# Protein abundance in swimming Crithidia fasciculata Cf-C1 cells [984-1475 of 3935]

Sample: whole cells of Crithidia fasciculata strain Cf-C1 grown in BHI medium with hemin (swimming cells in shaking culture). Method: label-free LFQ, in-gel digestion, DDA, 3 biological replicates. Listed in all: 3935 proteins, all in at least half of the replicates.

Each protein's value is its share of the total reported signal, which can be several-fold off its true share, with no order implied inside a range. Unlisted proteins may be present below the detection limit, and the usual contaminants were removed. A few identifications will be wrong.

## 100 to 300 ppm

| symbol | protein name |
| --- | --- |
| CFAC1_010009500 | CCR4-NOT transcription complex subunit 2, putative |
| CFAC1_020011600 | hypothetical protein, conserved |
| CFAC1_020012000 | nuclear receptor binding factor-like protein |
| CFAC1_020023100 | Pyridoxal-phosphate dependent enzyme, putative |
| CFAC1_040007000 | hypothetical protein, conserved |
| CFAC1_040007900 | Pleckstrin homology domain, putative |
| CFAC1_040008300 | Amastin surface glycoprotein, putative |
| CFAC1_040011800 | GP63, leishmanolysin |
| CFAC1_040012200 | Protein kinase domain containing protein, putative |
| CFAC1_050010100 | long-chain-fatty-acid-CoA ligase, putative |
| CFAC1_050010600 | long-chain-fatty-acid-CoA ligase, putative |
| CFAC1_050024200 | paraflagellar rod component, putative |
| CFAC1_060006700 | cytochrome c oxidase assembly protein, putative |
| CFAC1_060007300 | ATP-binding cassette protein subfamily F, member 1, putative |
| CFAC1_060012600 | arginine N-methyltransferase, putative |
| CFAC1_060018900 | alpha/beta hydrolase fold, putative |
| CFAC1_070005870 | Amidohydrolase family, putative |
| CFAC1_070011900 | aminopeptidase, putative |
| CFAC1_070014300 | hypothetical protein, conserved |
| CFAC1_070018500 | protein transport protein SEC31, putative |
| CFAC1_080010300 | DEAD/DEAH box helicase/Helicase conserved C-terminal domain containing protein, putative |
| CFAC1_080016000 | alpha tubulin |
| CFAC1_090014100 | VID27 cytoplasmic protein, putative |
| CFAC1_100006400 | hypothetical protein, conserved |
| CFAC1_100019800 | RNA-binding protein, putative |
| CFAC1_100024000 | hypothetical protein, conserved |
| CFAC1_100026300 | tryptophanyl-tRNA synthetase, putative |
| CFAC1_110008800 | HIT domain containing protein, putative |
| CFAC1_110008900 | hypothetical protein, conserved |
| CFAC1_110012700 | cystathionine beta-lyase-like protein |
| CFAC1_110020000 | ADP/ATP mitochondrial carrier-like protein |
| CFAC1_120024500 | Amidase, putative |
| CFAC1_120028000 | eukaryotic translation initiation factor 4 gamma, putative |
| CFAC1_130006400 | NGG1 interacting factor 3-like protein |
| CFAC1_130015700 | hypothetical protein, conserved |
| CFAC1_130024800 | choline dehydrogenase, like protein |
| CFAC1_140008300 | UDP-galactopyranose mutase |
| CFAC1_140014400 | ATP-dependent zinc metallopeptidase, putative |
| CFAC1_140020200 | protein kinase A catalytic subunit |
| CFAC1_140022600 | hypothetical protein, conserved |
| CFAC1_160018800 | ADP-ribosylglycohydrolase, putative |
| CFAC1_160021500 | Methyltransferase domain containing protein, putative |
| CFAC1_160025000 | kynureninase, putative |
| CFAC1_170007500 | Clathrin light chain, putative |
| CFAC1_170009000 | GNL3L/Grn1 putative GTPase, putative |
| CFAC1_170026500 | Domain of unknown function (DUF1935), putative |
| CFAC1_170028900 | hypothetical protein, conserved |
| CFAC1_180008400 | unspecified product |
| CFAC1_180012400 | hypothetical protein, conserved |
| CFAC1_190031500 | 1-acyl-sn-glycerol-3-phosphateacyltransferase-like protein, putative |
| CFAC1_190041900 | proteasome regulatory non-ATP-ase subunit, putative |
| CFAC1_200006100 | Qc-SNARE protein, putative |
| CFAC1_200014500 | cysteine peptidase A (CPA) |
| CFAC1_200021900 | Nodulin-like, putative |
| CFAC1_200028700 | conserved hypothetical protein, putative |
| CFAC1_200031000 | ubiquitin hydrolase, putative |
| CFAC1_200031400 | Nucleosome assembly protein (NAP), putative |
| CFAC1_210012700 | ubiquitin carboxyl-terminal hydrolase, putative |
| CFAC1_210016300 | signal recognition particle, putative |
| CFAC1_210023300 | amastin-like surface protein-like protein |
| CFAC1_210026600 | peptidyl dipeptidase, putative |
| CFAC1_210034200 | GMP-PDE, delta subunit, putative |
| CFAC1_210037200 | hypothetical protein, conserved |
| CFAC1_210038200 | hypothetical protein, conserved |
| CFAC1_210041500 | hypothetical protein, conserved |
| CFAC1_220027400 | cyclophilin 2 |
| CFAC1_220043800 | Alcohol dehydrogenase GroES-like domain/Zinc-binding dehydrogenase, putative |
| CFAC1_230012200 | Stage II sporulation protein E (SpoIIE), putative |
| CFAC1_230018100 | hypothetical protein |
| CFAC1_230021800 | small GTP-binding protein Rab18, putative |
| CFAC1_230022800 | phosphoribosylpyrophosphate synthetase, putative |
| CFAC1_230027400 | udp-glc 4-epimerase, putative |
| CFAC1_230033900 | hypothetical protein |
| CFAC1_230042700 | Repeat of unknown function (DUF1126)/EF-hand domain pair, putative |
| CFAC1_230044200 | Stress responsive A/B Barrel Domain, putative |
| CFAC1_230050400 | hypothetical protein |
| CFAC1_240005800 | protoporphyrinogen oxidase-like protein |
| CFAC1_240013000 | proteasome regulatory ATPase subunit 5, putative |
| CFAC1_240015000 | NADH-cytochrome b5 reductase, putative |
| CFAC1_240027500 | NLI interacting factor-like phosphatase, putative |
| CFAC1_240028400 | Alpha/beta hydrolase family, putative |
| CFAC1_240037900 | NADH-dependent fumarate reductase-like protein |
| CFAC1_240048300 | cAMP specific phosphodiesterase, putative |
| CFAC1_250009000 | peptidyl-prolyl cis-trans isomerase, putative |
| CFAC1_250009900 | proteasome beta 2 subunit, putative |
| CFAC1_250014600 | mitogen-activated protein kinase |
| CFAC1_250023700 | Amastin surface glycoprotein, putative |
| CFAC1_250023800 | The ARF-like 2 binding protein BART, putative |
| CFAC1_250026800 | proteasome beta 5 subunit, putative |
| CFAC1_250050200 | STOP axonemal protein, putative |
| CFAC1_260011900 | TPR repeat, putative |
| CFAC1_260013300 | metallo-beta-lactamase family-like protein |
| CFAC1_260016500 | peroxisome targeting signal 1 receptor, putative |
| CFAC1_260024300 | AMP-binding enzyme, putative |
| CFAC1_260033600 | Nitroreductase family, putative |
| CFAC1_260043900 | alcohol dehydrogenase, putative |
| CFAC1_260048700 | heat shock 70-related protein 1, mitochondrial precursor, putative |
| CFAC1_260051900 | hypothetical protein, conserved |
| CFAC1_260052800 | hypothetical protein, conserved |
| CFAC1_270013000 | glycosomal transporter (GAT1), putative |
| CFAC1_270023400 | biotin/lipoate protein ligase-like protein |
| CFAC1_270048900 | CRAL/TRIO domain containing protein, putative |
| CFAC1_280009600 | thiol-dependent reductase 1 |
| CFAC1_280034700 | CobW/HypB/UreG, nucleotide-binding domain containing protein, putative |
| CFAC1_280038300 | NIPSNAP, putative |
| CFAC1_280039900 | EF-hand domain pair, putative |
| CFAC1_280044500 | hs1vu complex proteolytic subunit-like, threonine peptidase, Clan T(1), family T1B |
| CFAC1_280060700 | phosphoribosylpyrophosphate synthetase, putative |
| CFAC1_280065600 | Nitroreductase family, putative |
| CFAC1_280067100 | kinetoplast DNA-associated protein, putative |
| CFAC1_280069200 | CCR4-NOT transcription complex subunit 10, putative |
| CFAC1_280070900 | chaperone protein DNAj, putative |
| CFAC1_280078200 | Thioesterase superfamily, putative |
| CFAC1_280080500 | cytochrome c oxidase subunit I |
| CFAC1_290014800 | amidohydrolase, putative |
| CFAC1_290018300 | hypothetical protein, conserved |
| CFAC1_290029200 | malate dehydrogenase, putative |
| CFAC1_290033200 | importin beta-1 subunit, putative |
| CFAC1_290034200 | leucine-rich repeat protein, putative |
| CFAC1_290035500 | proteasome regulatory non-ATPase subunit 11, putative |
| CFAC1_290047500 | Protein of unknown function (DUF3808), putative |
| CFAC1_290053000 | Aminotransferase class IV, putative |
| CFAC1_290055200 | hypothetical protein, conserved |
| CFAC1_290056600 | RNA recognition motif. (a.k.a. RRM, RBD, or RNP domain), putative |
| CFAC1_290067100 | unspecified product |
| CFAC1_290074400 | quinonoid dihydropteridine reductase |
| CFAC1_290075900 | 1,2-Dihydroxy-3-keto-5-methylthiopentene dioxygenase, putative |
| CFAC1_300024100 | haloacid dehalogenase-like hydrolase, putative |
| CFAC1_300028900 | hypothetical protein |
| CFAC1_300031600 | Thiopurine S-methyltransferase (TPMT), putative |
| CFAC1_300034600 | mitochondrial DEAD box protein, putative |
| CFAC1_300035300 | Amastin surface glycoprotein, putative |
| CFAC1_300049900 | high mobility group, putative |
| CFAC1_300065600 | calcium motive p-type ATPase, putative |
| CFAC1_300070200 | short chain dehydrogenase, putative |
| CFAC1_300070300 | adenine aminohydrolase |
| CFAC1_300080300 | trypanothione-dependent glyoxalase I |
| CFAC1_300087200 | ribulose-phosphate 3-epimerase, putative |
| CFAC1_300090900 | ATP-dependent RNA helicase, putative |
| CFAC1_300094800 | hypothetical protein, conserved |
| CFAC1_300095600 | mitochondrial phosphate transporter, putative |

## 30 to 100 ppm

| symbol | protein |
| --- | --- |
| CFAC1_010007900 | glyoxalase II, putative |
| CFAC1_010012300 | vacuolar ATP synthase subunit, putative |
| CFAC1_010013000 | Sulfatase, putative |
| CFAC1_010013800 | serine/threonine protein phosphatase-like protein |
| CFAC1_020007500 | nucleolar RNA helicase II, putative |
| CFAC1_020012400 | hypothetical protein, conserved |
| CFAC1_020019200 | protein phosphatase type 1 regulator-like protein |
| CFAC1_020019600 | fatty acid elongase, putative |
| CFAC1_020020900 | stomatin-like protein |
| CFAC1_020021000 | hypothetical protein, conserved |
| CFAC1_030017600 | Pescadillo N-terminus/BRCA1 C Terminus (BRCT) domain containing protein, putative |
| CFAC1_030019400 | adenylate kinase, putative |
| CFAC1_030020300 | acyltransferase-like protein, copy 2 |
| CFAC1_040013300 | zinc binding dehydrogenase-like protein |
| CFAC1_040015900 | WD domain, G-beta repeat, putative |
| CFAC1_040016600 | nuclear transport factor 2, putative |
| CFAC1_040017900 | Translation initiation factor eIF-2B subunit beta, putative |
| CFAC1_040022100 | Protein of unknown function (DUF1861), putative |
| CFAC1_050012700 | mitochondrial processing peptide beta subunit, putative |
| CFAC1_050020700 | phospholipid:diacylglycerol acyltransferase, putative |
| CFAC1_050025400 | hypothetical protein, conserved |
| CFAC1_060008400 | FYVE zinc finger containing protein, putative |
| CFAC1_060011600 | hypothetical protein, conserved |
| CFAC1_060019100 | ecotin, putative |
| CFAC1_060019500 | replication Factor A 28 kDa subunit, putative |
| CFAC1_060022300 | cytochrome-b5 reductase, putative |
| CFAC1_060022400 | Possible lysine decarboxylase, putative |
| CFAC1_070005300 | Multicopper oxidase, putative |
| CFAC1_070006300 | inorganic pyrophosphatase, putative |
| CFAC1_070007900 | Ubiquitin-like domain containing protein, putative |
| CFAC1_070008100 | TatD related DNase, putative |
| CFAC1_070008200 | cytochrome c oxidase copper chaperone, putative |
| CFAC1_070011500 | cytochrome b5, putative |
| CFAC1_070016400 | adaptin-related protein-like protein |
| CFAC1_070019100 | SKP1-like protein |
| CFAC1_080006500 | alpha-adaptin-like protein |
| CFAC1_080009900 | Paraflagellar rod protein, putative |
| CFAC1_080011600 | acyl-CoA dehydrogenase, mitochondrial precursor, putative |
| CFAC1_080017200 | 6-phosphofructo-2-kinase/fructose-2,6-biphosphatase, putative |
| CFAC1_080022800 | peptide methionine sulfoxide reductase-like |
| CFAC1_090008600 | histone H2A, putative |
| CFAC1_090009500 | cytidine deaminase-like protein |
| CFAC1_090018200 | Glycosyltransferase (GlcNAc), putative |
| CFAC1_090018800 | hydrolase-like protein |
| CFAC1_090019900 | UDP-sugar pyrophosphorylase |
| CFAC1_090020400 | MSP (Major sperm protein) domain containing protein, putative |
| CFAC1_090021200 | hypothetical protein, conserved |
| CFAC1_090023500 | ferrochelatase-like protein |
| CFAC1_100010300 | heat shock protein HslVU, ATPase subunit HslU, putative |
| CFAC1_100014100 | Histidine phosphatase superfamily (branch 1), putative |
| CFAC1_100016300 | prefoldin subunit 2, putative |
| CFAC1_100019100 | peroxisomal targeting signal type 2 receptor, putative |
| CFAC1_100022300 | hypothetical protein, conserved |
| CFAC1_100024400 | thymine-7-hydroxylase, putative |
| CFAC1_100025400 | Tetratricopeptide repeat/TPR repeat, putative |
| CFAC1_110006700 | 60S ribosomal protein, putative |
| CFAC1_110008100 | carboxypeptidase, putative |
| CFAC1_110012600 | N-terminal conserved domain of Nudc./CS domain containing protein, putative |
| CFAC1_110015300 | fatty acid elongase, putative |
| CFAC1_110015700 | fatty acid elongase, putative |
| CFAC1_110017000 | hypothetical protein, conserved |
| CFAC1_110019200 | glutathione synthetase, putative |
| CFAC1_110020700 | Domain of unknown function (DUF202), putative |
| CFAC1_110025100 | hypothetical protein, conserved |
| CFAC1_110026000 | TPR repeat/DnaJ domain containing protein, putative |
| CFAC1_120015800 | unspecified product |
| CFAC1_120018200 | protein kinase, putative |
| CFAC1_120019100 | ubiquitin fold modifier protein, putative |
| CFAC1_120022100 | coatomer delta subunit-like protein |
| CFAC1_120024600 | hypothetical protein, conserved |
| CFAC1_120027300 | endoplasmic reticulum oxidoreductin, putative |
| CFAC1_130008400 | hypothetical protein, conserved |
| CFAC1_130012100 | Temperature dependent protein affecting M2 dsRNA replication, putative |
| CFAC1_130013300 | hypoxanthine-guanine phosphoribosyltransferase |
| CFAC1_130017400 | cell division protein kinase 2 |
| CFAC1_130020400 | WD domain, G-beta repeat, putative |
| CFAC1_130023100 | Tetratricopeptide repeat, putative |
| CFAC1_130023400 | hypothetical protein, conserved |
| CFAC1_130025000 | Microtubule-binding protein MIP-T3, putative |
| CFAC1_140008500 | RNA-binding protein 29, putative |
| CFAC1_140011200 | serine carboxypeptidase (CBP1), putative |
| CFAC1_140013700 | peroxisomal enoyl-coa hydratase, putative |
| CFAC1_140014900 | HEAT repeat, putative |
| CFAC1_140016300 | DNA-directed RNA polymerase II/III subunit, putative |
| CFAC1_140020700 | Ras-related protein Rab5A, putative |
| CFAC1_140020900 | Zinc finger, C3HC4 type (RING finger) containing protein, putative |
| CFAC1_140023700 | pumilio protein 2, putative |
| CFAC1_150006000 | hypothetical protein, conserved |
| CFAC1_150006400 | cyclophilin 11, putative |
| CFAC1_150009200 | argininosuccinate lyase, putative |
| CFAC1_150011300 | hypothetical protein, conserved |
| CFAC1_150011800 | cytochrome c oxidase subunit 10, putative |
| CFAC1_150012900 | 5-AMP-activated protein kinase beta subunit, interation domain containing protein, putative |
| CFAC1_150013700 | acetyl-CoA synthetase, putative |
| CFAC1_150019000 | Inositol 1,4,5-trisphosphate/ryanodine receptor/RyR and IP3R Homology associated/Ion transport protein, putative |
| CFAC1_150022200 | cytosolic leucyl aminopeptidase |
| CFAC1_150022500 | hypothetical protein, conserved |
| CFAC1_150022700 | hypothetical protein, conserved |
| CFAC1_150029800 | amidohydrolase, putative |
| CFAC1_150031800 | alanine racemase, putative |
| CFAC1_160020900 | Thioesterase-like superfamily, putative |
| CFAC1_160025600 | Alcohol dehydrogenase GroES-like domain/Zinc-binding dehydrogenase, putative |
| CFAC1_160025900 | RibD C-terminal domain containing protein, putative |
| CFAC1_160031300 | glutamate 5-kinase, putative |
| CFAC1_160031500 | carboxypeptidase, putative |
| CFAC1_170008100 | hypothetical protein, conserved |
| CFAC1_170009800 | intraflagellar transport protein component, putative |
| CFAC1_170009900 | WD domain, G-beta repeat, putative |
| CFAC1_170013000 | histone H3 variant, putative |
| CFAC1_170025100 | GDSL-like Lipase/Acylhydrolase family, putative |
| CFAC1_170026700 | Domain of unknown function (DUF1935), putative |
| CFAC1_170026800 | small myristoylated protein 4, putative |
| CFAC1_170026900 | Nucleosome assembly protein (NAP), putative |
| CFAC1_170027100 | Domain of unknown function (DUF1935), putative |
| CFAC1_170030100 | Suppressor of G2 allele of SKP1, putative |
| CFAC1_170030400 | ribosome biogenesis protein, putative |
| CFAC1_170030600 | SNAP protein, putative |
| CFAC1_180006900 | phosphoglycerate kinase B, cytosolic |
| CFAC1_180013200 | MORN repeat, putative |
| CFAC1_180017000 | 1,2-Dihydroxy-3-keto-5-methylthiopentene dioxygenase, putative |
| CFAC1_180019600 | endo-1,4-beta-xylanase z precursor-like protein |
| CFAC1_180023200 | deoxyuridine triphosphatase, putative |
| CFAC1_180024000 | carbonic anhydrase family protein, putative |
| CFAC1_180024500 | lanosterol synthase, putative |
| CFAC1_180028100 | glucosamine-fructose-6-phosphate aminotransferase, putative |
| CFAC1_180030000 | hypothetical protein, conserved |
| CFAC1_180031500 | FAD binding domain containing protein, putative |
| CFAC1_190006400 | protein transport protein SEC13, putative |
| CFAC1_190007900 | hypothetical protein, conserved |
| CFAC1_190008300 | dynein light chain, flagellar outer arm, putative |
| CFAC1_190009300 | hypothetical protein, conserved |
| CFAC1_190009700 | Root hair defective 3 GTP-binding protein (RHD3), putative |
| CFAC1_190010200 | Tetratricopeptide repeats, putative |
| CFAC1_190012600 | AmmeMemoRadiSam system protein A/uncharacterized protein, PH0010 family, putative |
| CFAC1_190020300 | dynein, putative |
| CFAC1_190021900 | proteasome regulatory non-ATP-ase subunit, putative |
| CFAC1_190022600 | CRAL/TRIO domain containing protein, putative |
| CFAC1_190024000 | G5-interacting protein, putative |
| CFAC1_190028900 | Pumilio-like repeats, putative |
| CFAC1_190029900 | iron superoxide dismutase, putative |
| CFAC1_190030100 | TCP-1/cpn60 chaperonin family, putative |
| CFAC1_190042700 | SNAP protein, putative |
| CFAC1_190042900 | ubiquitin hydrolase, putative |
| CFAC1_200007600 | hypothetical protein, conserved |
| CFAC1_200008300 | hypothetical protein, conserved |
| CFAC1_200010900 | ribose-phosphate pyrophosphokinase, putative |
| CFAC1_200012900 | hypothetical protein, conserved |
| CFAC1_200014400 | AAA domain (dynein-related subfamily)/von Willebrand factor type A domain containing protein, putative |
| CFAC1_200015600 | LETM1 and EF-hand domain-containing protein 1, putative |
| CFAC1_200016500 | putative NAD(P)H quinone oxidoreductase, PIG3 family, putative |
| CFAC1_200016700 | putative NAD(P)H quinone oxidoreductase, PIG3 family, putative |
| CFAC1_200017600 | Ankyrin repeats (3 copies), putative |
| CFAC1_200018100 | tryparedoxin 1, putative |
| CFAC1_200021600 | Ankyrin repeats (many copies), putative |
| CFAC1_200022700 | glutamamyl carboxypeptidase, putative |
| CFAC1_200024300 | Thioesterase superfamily, putative |
| CFAC1_200025600 | Tob55, putative |
| CFAC1_200025700 | dihydrolipoamide dehydrogenase, putative |
| CFAC1_200030700 | Acyltransferase, putative |
| CFAC1_200030800 | Acyltransferase, putative |
| CFAC1_200034200 | Sterile alpha motif (SAM)/Pointed domain containing protein, putative |
| CFAC1_200035500 | TPR repeat, putative |
| CFAC1_200036700 | Leucine rich repeats (6 copies), putative |
| CFAC1_210006000 | hypothetical protein, conserved |
| CFAC1_210007500 | ATP-dependent RNA helicase, putative |
| CFAC1_210007800 | dynein intermediate-chain-like protein |
| CFAC1_210013600 | DNAJ domain protein, putative |
| CFAC1_210021900 | translation factor sui1, putative |
| CFAC1_210022000 | RNA recognition motif containing protein, putative |
| CFAC1_210025600 | ATP-dependent zinc metallopeptidase, putative |
| CFAC1_210027000 | dehydrogenase/oxidoreductase-like protein |
| CFAC1_210032000 | Thioredoxin, putative |
| CFAC1_210033000 | hypothetical protein, conserved |
| CFAC1_210033400 | ribonucleoside-diphosphate reductase small chain, putative |
| CFAC1_210033800 | Mitochondrial carrier protein, putative |
| CFAC1_210033900 | D-lactate dehydrogenase-like protein |
| CFAC1_210034400 | small nuclear ribonucleoprotein protein, putative |
| CFAC1_210036800 | mitochondrial processing peptidase alpha subunit, putative |
| CFAC1_210039900 | Tyrosine phosphatase family/Tyrosine phosphatase family C-terminal region containing protein, putative |
| CFAC1_210042300 | hypothetical protein, conserved |
| CFAC1_210043400 | Holliday-junction resolvase-like of SPT6/SH2 domain containing protein, putative |
| CFAC1_210045900 | Leucine Rich repeat, putative |
| CFAC1_220015000 | Thioredoxin, putative |
| CFAC1_220019600 | hypothetical protein, conserved |
| CFAC1_220019700 | hypothetical protein, conserved |
| CFAC1_220024400 | cAMP response protein, putative |
| CFAC1_220024800 | NAD(P)-dependent steroid dehydrogenase protein, putative |
| CFAC1_220030000 | carboxypeptidase, putative |
| CFAC1_220030100 | carboxypeptidase, putative |
| CFAC1_220035200 | lectin, putative |
| CFAC1_220035300 | Metallopeptidase family M24, putative |
| CFAC1_220042400 | hypothetical protein, conserved |
| CFAC1_220044400 | Ran-binding protein 1, putative |
| CFAC1_220045800 | MCAK-like kinesin, putative |
| CFAC1_230008700 | pumillio protein 8, putative |
| CFAC1_230011900 | hypothetical protein, conserved |
| CFAC1_230014600 | Not1 N-terminal domain, CCR4-Not complex component/NOT2 / NOT3 / NOT5 family, putative |
| CFAC1_230019300 | macrophage migration inhibitory factor-like protein |
| CFAC1_230021000 | Alcohol dehydrogenase GroES-like domain/Zinc-binding dehydrogenase, putative |
| CFAC1_230022000 | glycosomal transporter (GAT2), putative |
| CFAC1_230031600 | Cytoplasmic dynein 2 heavy chain (DYNC2H1), putative |
| CFAC1_230031800 | hypothetical protein, conserved |
| CFAC1_230032300 | hypothetical protein, conserved |
| CFAC1_230035200 | proteasome regulatory non-ATP-ase subunit 3, putative |
| CFAC1_230036500 | hypothetical protein, conserved |
| CFAC1_230039200 | intraflagellar transport protein IFT88, putative |
| CFAC1_230042000 | Aldo/keto reductase family, putative |
| CFAC1_230044300 | Stress responsive A/B Barrel Domain, putative |
| CFAC1_230049900 | acyl carrier protein, putative |
| CFAC1_230051500 | WW domain/Zinc finger C-x8-C-x5-C-x3-H type (and similar), putative |
| CFAC1_240006900 | heat shock protein DNAJ, putative |
| CFAC1_240008200 | hypothetical protein, conserved |
| CFAC1_240009700 | SEP domain containing protein, putative |
| CFAC1_240014600 | hypothetical protein, conserved |
| CFAC1_240015200 | hypothetical protein, conserved |
| CFAC1_240017200 | hypothetical protein, conserved |
| CFAC1_240019900 | translation initiation factor IF-2, putative |
| CFAC1_240020900 | hypothetical protein, conserved |
| CFAC1_240021300 | intraflagellar transport protein-like protein |
| CFAC1_240025100 | hypothetical protein, conserved |
| CFAC1_240042800 | solanesyl-diphosphate synthase, putative |
| CFAC1_240044100 | Cyclic nucleotide-binding domain containing protein, putative |
| CFAC1_240049700 | GP63, leishmanolysin |
| CFAC1_250006100 | carboxypeptidase, putative |
| CFAC1_250007000 | PUF1, putative |
| CFAC1_250007400 | leucine carboxyl methyltransferase, putative |
| CFAC1_250011600 | vacuolar protein sorting-associated protein 45, putative |
| CFAC1_250012300 | protein phosphatase 2C-like protein |
| CFAC1_250017600 | hypothetical protein, conserved |
| CFAC1_250023100 | adenylate kinase, putative |
| CFAC1_250036300 | Dipeptidyl peptidase IV (DPP IV) N-terminal region containing protein, putative |
| CFAC1_250039300 | folylpolyglutamate synthetase |
| CFAC1_260005700 | histone H4 |
| CFAC1_260006700 | Major Facilitator Superfamily, putative |
| CFAC1_260007200 | DNA topoisomerase 1A |
| CFAC1_260012700 | RNA helicase, putative |
| CFAC1_260014200 | Degradation arginine-rich protein for mis-folding, putative |
| CFAC1_260014700 | monothiol glutaredoxin, putative |
| CFAC1_260016800 | hypothetical protein |
| CFAC1_260017300 | choline/ethanolamine kinase, putative |
| CFAC1_260026700 | 4-methyl-5(beta-hydroxyethyl)-thiazole monophosphate synthesis protein, putative |
| CFAC1_260026900 | Armadillo/beta-catenin-like repeats, putative |
| CFAC1_260027800 | Prefoldin subunit, putative |
| CFAC1_260029100 | conserved hypothetical protein, putative |
| CFAC1_260035500 | kinesin, putative |
| CFAC1_260038300 | hypothetical protein, conserved |
| CFAC1_260041200 | Coenzyme A transferase, putative |
| CFAC1_260041400 | succinyl-coa:3-ketoacid-coenzyme a transferase- like protein |
| CFAC1_260045500 | endosomal trafficking protein RME-8, putative |
| CFAC1_260046000 | zinc-finger protein, conserved |
| CFAC1_260046400 | Phytanoyl-CoA dioxygenase (PhyH), putative |
| CFAC1_260050800 | hypothetical protein, conserved |
| CFAC1_260052900 | hypothetical protein, conserved |
| CFAC1_260056100 | S-adenosylmethionine decarboxylase |
| CFAC1_260058100 | UV excision repair RAD23-like protein |
| CFAC1_260058900 | calmodulin-related protein, putative |
| CFAC1_260061200 | mago nashi-like protein, putative |
| CFAC1_260062500 | Protein of unknown function (DUF3808), putative |
| CFAC1_270006900 | hypothetical protein, conserved |
| CFAC1_270007700 | DNA-directed RNA polymerase II subunit 2, putative |
| CFAC1_270014000 | Peptidase family S51, putative |
| CFAC1_270018500 | c2 domain protein, putative |
| CFAC1_270032300 | hypothetical protein, conserved |
| CFAC1_270034500 | Cullin family/Cullin protein neddylation domain containing protein, putative |
| CFAC1_270037200 | glutamamyl carboxypeptidase, putative |
| CFAC1_270055700 | zinc transporter-like protein |
| CFAC1_270058100 | hypothetical protein, conserved |
| CFAC1_270060300 | acetoin dehydrogenase e3 component-like protein |
| CFAC1_270064400 | hypothetical protein, conserved |
| CFAC1_270065700 | mutt/nudix family protein-like protein |
| CFAC1_270068200 | phosphoglycan beta 1,3 galactosyltransferase 5 |
| CFAC1_270068500 | hypothetical protein, conserved |
| CFAC1_280007600 | hypothetical protein, conserved |
| CFAC1_280009900 | RGG-containing protein 2, putative |
| CFAC1_280014500 | hypothetical protein, conserved |
| CFAC1_280015000 | RNA-binding protein, putative |
| CFAC1_280015200 | paraflagellar rod component, putative |
| CFAC1_280018200 | hypothetical protein, conserved |
| CFAC1_280021600 | Pumilio-family RNA binding repeat, putative |
| CFAC1_280023400 | short chain dehydrogenase, putative |
| CFAC1_280027600 | Sulfite exporter TauE/SafE, putative |
| CFAC1_280027700 | ribulose-5-phosphate 3-epimerase, putative |
| CFAC1_280035700 | hypothetical protein, conserved |
| CFAC1_280037500 | hypothetical protein, conserved |
| CFAC1_280042200 | glycine synthase, putative |
| CFAC1_280045100 | hypothetical protein, conserved |
| CFAC1_280049500 | 60S ribosomal protein L22, putative |
| CFAC1_280055400 | translation initiation factor 2 subunit, putative |
| CFAC1_280067200 | hypothetical protein, conserved |
| CFAC1_280070000 | NUP50 (Nucleoporin 50 kDa), putative |
| CFAC1_280071300 | homocysteine S-methyltransferase, putative |
| CFAC1_280071900 | poly(A)-specific ribonuclease PARN, putative |
| CFAC1_280072600 | GTPase activating protein, putative |
| CFAC1_280074200 | histidine secretory acid phosphatase, putative |
| CFAC1_280074600 | hypothetical protein, conserved |
| CFAC1_290006800 | Phosphoribosyl transferase domain containing protein, putative |
| CFAC1_290012600 | Protein of unknown function (DUF2012), putative |
| CFAC1_290022000 | hypothetical protein, conserved |
| CFAC1_290023100 | WWE domain/WD domain, G-beta repeat, putative |
| CFAC1_290028900 | adenylate kinase 2 |
| CFAC1_290034100 | Gamma-soluble NSF attachment protein (SNAP-gamma) (N-ethylmaleimide-sensitive factor attachment protein, gamma), putativ |
| CFAC1_290037100 | hypothetical protein, conserved |
| CFAC1_290040200 | amastin-like protein |
| CFAC1_290040400 | amastin-like protein |
| CFAC1_290040700 | p-glycoprotein |
| CFAC1_290041200 | uracil phosphoribosyltransferase, putative |
| CFAC1_290043400 | hypothetical protein, conserved |
| CFAC1_290046100 | d-isomer specific 2-hydroxyacid dehydrogenase- like protein |
| CFAC1_290046200 | d-isomer specific 2-hydroxyacid dehydrogenase- like protein |
| CFAC1_290048800 | ATP-dependent RNA helicase, putative |
| CFAC1_290050800 | Thioredoxin, putative |
| CFAC1_290052100 | hypothetical protein, conserved |
| CFAC1_290053100 | dolichyl-P-Man:GDP-Man1GlcNAc2-PP-dolichyl alpha-1,3-mannosyltransferase, putative |
| CFAC1_290055800 | folate/biopterin transporter, putative |
| CFAC1_290057600 | hypothetical protein, conserved |
| CFAC1_290063200 | D-Tyr-tRNA(Tyr) deacylase, putative |
| CFAC1_290071300 | hypothetical protein, conserved |
| CFAC1_290072400 | Alpha/beta hydrolase family, putative |
| CFAC1_290072800 | Cytoplasmic dynein 2 heavy chain (DYNC2H1), putative |
| CFAC1_290075100 | cell differentiation protein-like protein |
| CFAC1_290076100 | Cyclic nucleotide-binding domain containing protein, putative |
| CFAC1_300007500 | hypothetical protein, conserved |
| CFAC1_300010700 | carbonic anhydrase-like protein |
| CFAC1_300011800 | Nucleoside transporter, putative |
| CFAC1_300018800 | WD domain, G-beta repeat, putative |
| CFAC1_300019300 | long-chain-fatty-acid-CoA ligase, putative |
| CFAC1_300021500 | hypothetical protein, conserved |
| CFAC1_300024600 | Amastin surface glycoprotein, putative |
| CFAC1_300026400 | ATP-dependent RNA helicase FAL1, putative |
| CFAC1_300030400 | methylthioribulose-1-phosphate dehydratase, putative |
| CFAC1_300041300 | eukaryotic translation initiation factor 4e, putative |
| CFAC1_300045200 | heat shock 70-related protein 1, mitochondrial precursor, putative |
| CFAC1_300050800 | 3-hydroxyisobutyryl-coenzyme A hydrolase, putative |
| CFAC1_300057500 | protein phosphatase 2A catalytic subunit, putative |
| CFAC1_300059000 | Transferase family, putative |
| CFAC1_300060000 | Methyltransferase domain containing protein, putative |
| CFAC1_300069500 | hypothetical protein, conserved |
| CFAC1_300069600 | R-SNARE protein, putative |
| CFAC1_300073200 | phosphoinositide-binding protein, putative |
| CFAC1_300076300 | QA-SNARE protein putative |
| CFAC1_300082400 | RNA-binding protein, putative |
| CFAC1_300082900 | replication factor C, subunit 3, putative |
| CFAC1_300084800 | Replication factor A protein 3, putative |
| CFAC1_300089500 | hypothetical protein, conserved |
| CFAC1_300089600 | PFPI/DJ-1-like protein, putative |
| CFAC1_300093800 | predicted zinc finger protein |
| CFAC1_300093900 | hypothetical protein, conserved |
| CFAC1_300094300 | hypothetical protein, conserved |
| CFAC1_300098400 |  |
| CFAC1_300098600 | Hsp70 protein, putative |
| CFAC1_300099400 | Zinc finger domain/breast cancer carboxy-terminal domain containing protein, putative |